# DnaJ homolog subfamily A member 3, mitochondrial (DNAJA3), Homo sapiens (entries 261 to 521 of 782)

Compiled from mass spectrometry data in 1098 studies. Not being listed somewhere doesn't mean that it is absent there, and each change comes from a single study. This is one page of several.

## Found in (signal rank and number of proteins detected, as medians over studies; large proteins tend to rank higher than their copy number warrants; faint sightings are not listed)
- SW1710 cells	#1200 of 2500 (1 study)
- naive pluripotent stem cells	#1600 of 4300 (1 study)
- 293T cells (Homo sapiens with Severe acute respiratory syndrome coronavirus 2)	#2100 of 7600 (1 study)
- low-grade serous ovarian carcinoma cell lines	#1800 of 5500 (1 study)
- SK-BR-3 cells	#1600 of 4500 (2 studies, 1100 to 2200)
- H4 cells	#1800 of 5100 (1 study)
- colorectal cancer organoids	#1700 of 4600 (4 studies, 670 to 2500)
- HCCLM3 cells	#1900 of 5800 (1 study)
- NUGC cells	#1200 of 2200 (1 study)
- SUM159PT cells	#1900 of 6000 (4 studies, 1700 to 2400)
- SW480 and SW620 cells	#1500 of 3700 (1 study)
- KM12L4a cells	#1900 of 5600 (1 study)
- embryonic stem cells	#2100 of 7100 (6 studies, 1700 to 3400)
- CD4+ CAR-T cells	#1800 of 5100 (1 study)
- Hs 766T cells	#1200 of 2400 (2 studies, 1100 to 1300)
- thyroid	#1200 of 2200 (1 study)
- RERF-LC-KJ cells	#1400 of 3300 (1 study)
- ovarian carcinoma	#1700 of 4400 (1 study)
- SK-N-BE(2) cells	#2000 of 6600 (2 studies, 1800 to 2300)
- trophoblast stem cells	#1800 of 5200 (2 studies, 1700 to 1900)
- MIA PaCa-2 cells	#2000 of 6100 (9 studies, middle half 1600 to 2400)
- MFM223 and MDA-MB-231 cells	#2100 of 6900 (1 study)
- cholangiocytes	#2200 of 7500 (1 study)
- aortic endothelial cells	#2400 of 8600 (1 study)
- breast tumor	#1700 of 4400 (6 studies, 400 to 2700)
- liver	#1800 of 4700 (19 studies, middle half 1600 to 1900)
- OCI-AML5 cells	#2000 of 5900 (1 study)
- premotor cortex	#1600 of 3700 (1 study)
- OCI-AML3 cells	#1800 of 5100 (2 studies)
- SKOV3-IP1 cells	#2000 of 6300 (1 study)
- SK-N-BE(2) cells (Homo sapiens with Human alphaherpesvirus 3)	#1900 of 5600 (1 study)
- SNU-387 cells	#2100 of 6300 (2 studies, 1800 to 2300)
- HCC1937 cells	#1600 of 4100 (1 study)
- colorectal tumor	#1800 of 5100 (4 studies, 1800 to 2900)
- brain endothelial cells	#2400 of 8500 (1 study)
- DLD-1 cells	#1600 of 3800 (9 studies, middle half 1400 to 1800)
- limbal epithelial stem cells	#1700 of 4100 (1 study)
- HEL92.1.7 cells	#2000 of 5800 (1 study)
- coronary artery endothelial cells	#1800 of 4800 (2 studies, 1300 to 2300)
- JJN-3 cells	#2400 of 8400 (1 study)
- enteroids	#2100 of 6300 (1 study)
- Caco-2 cells (Homo sapiens with Severe acute respiratory syndrome coronavirus 2)	#1900 of 5100 (4 studies, 1500 to 2200)
- hippocampus	#1700 of 4200 (3 studies, 1100 to 2100)
- Caco-2 cells	#1800 of 4500 (5 studies, 1400 to 2300)
- EGI-1 cells	#2000 of 5800 (1 study)
- RS4;11 cells	#2000 of 5800 (1 study)
- muscle-tendon tissue	#1400 of 3000 (1 study)
- pancreas	#2100 of 6200 (3 studies, 900 to 2300)
- NCI-H1650 cells	#1500 of 3300 (1 study)
- hepatocyte spheroids	#1500 of 3200 (3 studies, 750 to 1600)
- CuFi-5 cells	#1600 of 3700 (1 study)
- valve interstitial cells	#2300 of 7600 (1 study)
- Capan-2 cells	#1600 of 3700 (2 studies, 1500 to 1700)
- OVCAR-8 cells	#2100 of 6000 (3 studies, 1500 to 2100)
- kidney cortex	#1800 of 4600 (2 studies, 1400 to 2200)
- SQ20B cells	#1500 of 3200 (1 study)
- iPSC-derived myoblasts	#2000 of 5700 (1 study)
- MNT-1 cells	#2000 of 5800 (2 studies, 1700 to 2400)
- naive T cells	#2000 of 5400 (1 study)
- VCaP cells	#2100 of 6300 (2 studies, 2100 to 2200)
- SK-N-BE(2)-C cells	#1800 of 4700 (1 study)
- QBI-293 cells	#2200 of 7000 (1 study)
- KBM-7 cells	#2300 of 7500 (1 study)
- NB4 cells	#1900 of 4900 (2 studies, 1800 to 2000)
- A549-hACE2 cells	#2200 of 6700 (1 study)
- A549-hACE2 cells (Homo sapiens with Severe acute respiratory syndrome coronavirus 2)	#2200 of 6700 (1 study)
- fibroblasts	#2200 of 6800 (5 studies, 1500 to 4400)
- memory T cells	#2000 of 5500 (1 study)
- astrocytes (Homo sapiens with Human immunodeficiency virus 1 with Severe acute respiratory syndrome coronavirus 2)	#2000 of 5600 (1 study)
- LGG275 astrocytoma cells	#2000 of 5300 (1 study)
- tumor pericytes	#2000 of 5600 (1 study)
- Huh7 cells (Homo sapiens with Severe acute respiratory syndrome coronavirus 2)	#2100 of 5900 (2 studies, 1700 to 2500)
- U1 cells (Homo sapiens with Human immunodeficiency virus 1)	#2200 of 6400 (1 study)
- soleus muscle	#1900 of 4700 (2 studies, 820 to 2900)
- NB1 cells	#2500 of 8300 (2 studies, 1600 to 3400)
- iPS cells	#1700 of 3800 (4 studies, 1300 to 2600)
- frontal cortex	#1700 of 3900 (4 studies, 700 to 2700)
- SH-SY5Y cells	#2400 of 7500 (12 studies, middle half 1900 to 3000)
- kidney tubular epithelial cells	#2600 of 9200 (1 study)
- 1BR3-hTERT cells	#2400 of 7400 (1 study)
- blood outgrowth endothelial cells	#2500 of 8300 (1 study)
- JSQ-3 cells	#1600 of 3300 (1 study)
- SCC61 cells	#1600 of 3300 (1 study)
- OV81.2 cells	#2300 of 7200 (1 study)
- cardiac fibroblasts	#1700 of 3900 (1 study)
- A431/CCKBR cells	#1600 of 3500 (1 study)
- THP-1 macrophages	#1900 of 4900 (7 studies, 1300 to 3900)
- Ewing sarcoma xenograft tumors (Homo sapiens with Mus musculus)	#2100 of 5600 (1 study)
- kidney endothelial cells	#2600 of 8500 (1 study)
- MCF7-TR cells	#1600 of 3100 (1 study)
- SNU-C5 cells (Homo sapiens with Escherichia coli)	#2600 of 9100 (1 study)
- MAST109 cells	#2600 of 8700 (1 study)
- C-28/I2 cells	#1700 of 3800 (1 study)
- breast cell lines	#1300 of 2300 (1 study)
- MDA-MB-435 cells	#1300 of 2000 (1 study)
- exocrine pancreas	#2100 of 5800 (2 studies, 1400 to 2800)
- 92-1 cells	#1500 of 2900 (1 study)
- pancreatic β-like cell spheroids	#1400 of 2400 (1 study)
- trigeminal ganglion	#1300 of 2300 (1 study)
- Hep3B2.1-7 cells	#2300 of 6600 (1 study)
- BT-549 cells	#2100 of 5900 (4 studies, 1900 to 3500)
- GP2d cells	#2200 of 6200 (1 study)
- A-498 cells	#2000 of 5300 (2 studies, 1900 to 2200)
- Hs 578T cells	#2100 of 5600 (2 studies, 1700 to 2500)
- NALM-6 cells	#2500 of 8100 (1 study)
- astrocytes (Homo sapiens with Severe acute respiratory syndrome coronavirus 2)	#2100 of 5600 (1 study)
- U2OS cells	#2000 of 5200 (18 studies, middle half 1700 to 2600)
- pancreatic islets	#2100 of 5800 (2 studies, 1800 to 2500)
- WaGa cells (Homo sapiens with Merkel cell polyomavirus)	#1800 of 4200 (1 study)
- peripheral blood AML blasts	#2100 of 5500 (1 study)
- MO3.13 cells	#1200 of 1800 (4 studies, 1100 to 1400)
- hTERT RPE-1 cells	#2400 of 7100 (3 studies, 2000 to 2400)
- liver endothelial cells	#2600 of 8400 (1 study)
- fibroblasts (Homo sapiens with Human betaherpesvirus 5)	#2400 of 6900 (1 study)
- lung endothelial cells	#2600 of 8500 (1 study)
- intestinal epithelial cell monolayers	#2100 of 5500 (1 study)
- cardiac endothelial cells	#2600 of 8400 (1 study)
- NBL-S cells	#1800 of 3900 (1 study)
- NLF cells	#1700 of 3600 (1 study)
- Mast97 cells	#2700 of 8700 (1 study)
- NCI-H292 cells	#1300 of 2000 (1 study)
- A549 cells (Homo sapiens with Severe acute respiratory syndrome coronavirus 2)	#1800 of 4100 (4 studies, 1300 to 3100)
- K029A cells	#2300 of 6600 (1 study)
- type 1 skeletal muscle fibers	#1200 of 1900 (1 study)
- UPMD2 cells	#1600 of 3200 (1 study)
- bronchial epithelial cells	#2000 of 4600 (2 studies, 1300 to 2600)
- P12-ICHIKAWA cells	#1700 of 3300 (1 study)
- glioblastoma stem cells	#1600 of 2900 (2 studies, 820 to 2300)
- HT-1080 cells	#2000 of 5000 (5 studies, 940 to 2400)
- MDA-MB-468 cells	#2100 of 5400 (4 studies, 1900 to 2300)
- PNT1A cells	#2100 of 5300 (1 study)
- UT-7 cells	#2200 of 5900 (1 study)
- peripheral blood leukemia cells	#2200 of 5600 (3 studies, 1900 to 2300)
- ACH-3P cells	#1500 of 2600 (1 study)
- type 2 skeletal muscle fibers	#1300 of 1900 (1 study)
- peripheral blood leukocytes	#1900 of 4100 (1 study)
- HFF-1 cells	#2500 of 7200 (2 studies, 2400 to 2600)
- jejunal enteroids	#2400 of 6700 (1 study)
- MCF7 and T47D cells	#2500 of 7400 (1 study)
- HepaRG cells	#1400 of 2200 (3 studies)
- skeletal muscle fibers	#1300 of 2000 (5 studies, 1100 to 1400)
- iPSC-derived endothelial cells	#2400 of 6700 (1 study)
- skin fibroblasts	#2000 of 4400 (5 studies, 1700 to 2700)
- SNU-C5 cells	#2600 of 8000 (1 study)
- HFF-1 cells (Homo sapiens with Human betaherpesvirus 5)	#2100 of 5100 (1 study)
- MUTZ-3 cells	#1900 of 4200 (1 study)
- bone marrow plasma cells	#2100 of 4900 (2 studies, 1700 to 2500)
- AGS cells	#2200 of 5300 (3 studies, 1800 to 2700)
- ovarian clear cell carcinoma cells	#2300 of 6100 (1 study)
- A431 cells	#2600 of 7900 (3 studies, 2300 to 3000)
- paraganglioma	#1700 of 3500 (1 study)
- bone marrow mesenchymal stromal cells	#2100 of 4800 (2 studies, 1800 to 2300)
- thoracic aorta	#2500 of 6800 (1 study)
- colon organoids	#2600 of 7500 (1 study)
- CD34+ bone marrow cells	#1900 of 4100 (1 study)
- endothelial colony forming cells	#2700 of 8300 (1 study)
- A549 cells (Homo sapiens with Simian adenovirus Y25 with Severe acute respiratory syndrome coronavirus 2)	#2400 of 6400 (1 study)
- MEL202 R625G-DEG cells	#2700 of 7900 (1 study)
- A1847 cells	#2000 of 4400 (1 study)
- HGEK-16 gingival keratinocytes	#1700 of 3100 (1 study)
- Expi293F cells	#1800 of 3400 (1 study)
- astrocytes	#1900 of 4000 (3 studies, 1400 to 2300)
- olfactory mucosa	#1800 of 3300 (1 study)
- CD34+ hematopoietic stem/progenitor cells	#2500 of 7000 (1 study)
- renal proximal tubular epithelial cells	#2600 of 7500 (1 study)
- KCNR cells	#2800 of 8700 (1 study)
- keratinocytes	#2000 of 4300 (3 studies, 1400 to 2200)
- BJ-5ta cells	#2400 of 6400 (1 study)
- HaCaT cells	#2300 of 5800 (5 studies, 1400 to 3800)
- hippocampal graft (Homo sapiens with Mus musculus)	#2700 of 7600 (1 study)
- N/TERT keratinocytes	#2100 of 4700 (1 study)
- HBEC3-KT cells	#2100 of 4600 (1 study)
- iPSC-derived cardiac cells	#2500 of 6800 (1 study)
- iPSC-derived macrophages	#2200 of 5300 (3 studies, 2000 to 2800)
- H4 neuroglioma cells	#1800 of 3500 (1 study)
- neuroblastoma cells	#1900 of 3800 (1 study)
- skull	#2000 of 4200 (2 studies, 1400 to 2600)
- CCRF-CEM cells	#1900 of 3600 (1 study)
- cardiac organoids	#2200 of 5200 (2 studies, 1800 to 2600)
- jejunal enterocytes	#2400 of 6200 (1 study)
- jejunal mucosa	#2500 of 6400 (1 study)
- Ishikawa cells	#2600 of 6800 (1 study)
- Kasumi-1 cells	#2400 of 5900 (1 study)
- craniopharyngioma	#1900 of 3600 (1 study)
- KARPAS-45 cells	#1800 of 3400 (1 study)
- renal proximal tubular epithelial cells (Homo sapiens with BK polyomavirus)	#2700 of 7500 (1 study)
- glioblastoma primary cells	#1800 of 3200 (1 study)
- HUVEC	#2700 of 7500 (4 studies, 2300 to 3500)
- synovial fibroblasts	#2400 of 6000 (1 study)
- lentoid bodies	#2900 of 8700 (1 study)
- C3A cells	#1800 of 3400 (1 study)
- epithelial cells	#1700 of 2900 (1 study)
- cerebellum	#1900 of 3700 (4 studies, 1500 to 2400)
- MOLT-16 cells	#1800 of 3400 (1 study)
- induced neurons	#2600 of 6700 (4 studies, 2100 to 3700)
- pelvis	#2300 of 5400 (1 study)
- Caki-2 cells	#1800 of 3300 (1 study)
- WM-266-4 cells	#1600 of 2500 (1 study)
- urothelial cells (Homo sapiens with BK polyomavirus)	#2700 of 7500 (1 study)
- breast	#2600 of 6600 (2 studies)
- GSC456 glioblastoma stem cells	#2700 of 7000 (1 study)
- HGEK-16 gingival keratinocytes (Homo sapiens with Aggregatibacter aphrophilus with Aggregatibacter actinomycetemcomitans)	#1800 of 3300 (1 study)
- adipocytes	#1900 of 3700 (2 studies, 1300 to 2600)
- Huh7 xenograft tumor (Homo sapiens with Mus musculus)	#2100 of 4400 (1 study)
- HGEK-16 gingival keratinocytes (Homo sapiens with Aggregatibacter aphrophilus)	#1800 of 3300 (1 study)
- articular chondrocytes	#2700 of 7200 (1 study)
- ALL-SIL cells	#1800 of 3300 (1 study)
- DKFZ-BT66 cells	#2400 of 5700 (1 study)
- white matter	#2300 of 5200 (2 studies)
- aortic smooth muscle cells	#2300 of 5300 (1 study)
- brown adipocytes	#1800 of 3100 (1 study)
- UM-UC-3 cells	#2100 of 4100 (2 studies, 1300 to 2800)
- urinary bladder	#2200 of 4600 (1 study)
- AC16 cells (Homo sapiens with Severe acute respiratory syndrome coronavirus 2)	#2100 of 4400 (1 study)
- umbilical vein endothelial cells	#2400 of 5600 (4 studies, 1400 to 3600)
- choroid plexus organoids	#2600 of 6300 (1 study)
- SUIT-2 cells	#1600 of 2300 (2 studies, 1500 to 1700)
- U937 cells	#2500 of 5800 (5 studies, 2000 to 3000)
- HPAF-II cells	#1700 of 2700 (3 studies, 1100 to 2100)
- medulloblastoma	#2900 of 7700 (2 studies, 2400 to 3400)
- ReN-derived astrocytes	#1600 of 2300 (1 study)
- LNCaP AI cells	#2700 of 6700 (1 study)
- HPNE cells	#2300 of 4900 (1 study)
- oral squamous cell carcinoma	#2200 of 4600 (1 study)
- ovarian tumor	#2800 of 7300 (3 studies, 2800 to 2900)
- H1975 cells	#1800 of 3000 (1 study)
- COR-L24 cells	#3100 of 8500 (1 study)
- urothelial cells	#2900 of 7500 (1 study)
- SUP-T1 cells	#1700 of 2700 (2 studies, 1600 to 1900)
- DKFZ-BT40 cells	#2500 of 5600 (1 study)
- PEER cells	#1900 of 3400 (1 study)
- monocyte-derived macrophages	#2500 of 5800 (5 studies, 1800 to 3100)
- HGEK-16 gingival keratinocytes (Homo sapiens with Aggregatibacter actinomycetemcomitans)	#1900 of 3300 (1 study)
- HSB-2 cells	#1900 of 3300 (1 study)
- olfactory bulb	#1900 of 3300 (1 study)
- lung tumor	#2700 of 6600 (3 studies, 2100 to 2800)
- BT-474 cells	#2600 of 6100 (3 studies, 1800 to 2600)
- epidermis of skin equivalent	#2000 of 3700 (1 study)
- H1944 cells	#1700 of 2700 (1 study)
- 3D bone model	#1900 of 3300 (1 study)
- MDA-MB-415 cells	#2100 of 4000 (1 study)
- cerebral organoids	#2600 of 6100 (7 studies, 1500 to 2800)
- BxPC-3 cells	#1900 of 3400 (2 studies, 1900 to 2000)
- pancreatic tumor	#3000 of 8200 (2 studies, 2900 to 3200)
- lung adenocarcinoma cells	#2800 of 7100 (2 studies, 1900 to 3800)
- colon goblet cells	#2800 of 6800 (1 study)
- pancreatic ductal adenocarcinoma xenograft (Homo sapiens with Mus musculus)	#1800 of 2800 (1 study)
- MDA-MB-231 cells	#2400 of 5000 (24 studies, middle half 1900 to 2700)
- BLM cells	#3000 of 7700 (1 study)
- skeletal muscle myotubes	#1900 of 3300 (1 study)
- HFFF-TERT fibroblasts (Homo sapiens with Human betaherpesvirus 5)	#2800 of 7000 (2 studies, 1800 to 3800)
- hematopoietic stem cells	#2000 of 3500 (1 study)
- PeTa cells	#2000 of 3700 (1 study)
- bile duct	#2300 of 4600 (1 study)
- bone marrow stromal stem cells	#2100 of 3700 (1 study)
- HPDE cells	#1700 of 2500 (1 study)
- EBC-1 cells	#2400 of 5000 (2 studies, 1800 to 3100)
- organotypic epidermis	#2800 of 6700 (1 study)
- amniotic fluid cells	#1800 of 2700 (1 study)
- myotubes	#1700 of 2500 (1 study)
- brain microvascular endothelial cells	#2500 of 5100 (4 studies, 2000 to 3100)